# Cer 18:1;O2/20:2

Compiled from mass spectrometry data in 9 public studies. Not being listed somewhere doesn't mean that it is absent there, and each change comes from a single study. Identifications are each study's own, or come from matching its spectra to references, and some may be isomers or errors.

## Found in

- head (Drosophila melanogaster)  1 study
- blood plasma (Homo sapiens)  1 study
- esophagus (Homo sapiens)  1 study
- T3M4 cells (Homo sapiens)  1 study
- cecum (Mus musculus)  1 study
- cecum (Mus musculus with Bacteroides thetaiotaomicron)  1 study
- blood serum (Mus musculus)  1 study
- liver (Mus musculus)  1 study
- liver tumor (Mus musculus)  1 study
- feces (microbial community with Homo sapiens)  1 study

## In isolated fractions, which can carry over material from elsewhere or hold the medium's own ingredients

- SH-SY5Y cells, endolysosomes (Homo sapiens)  1 study

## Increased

- high-fat diet vs chow diet, both with plain water — serum of adult male C57BL/6 mice — 2.4-fold (n=11)
- esophageal adenocarcinoma vs healthy normal esophagus — esophageal biopsy tissue from patients — 2.9-fold (n=10)